sec16a – Protein transport protein sec16, Danio rerio [A0A8M3AJI6]

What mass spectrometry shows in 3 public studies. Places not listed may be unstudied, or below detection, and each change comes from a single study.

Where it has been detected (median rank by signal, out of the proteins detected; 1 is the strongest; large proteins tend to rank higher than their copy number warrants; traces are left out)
- liver: rank 2300 of 5200 (1 study)
- PAC2 cells: rank 3000 of 6400 (1 study)
- sperm: rank 3100 of 4700 (1 study)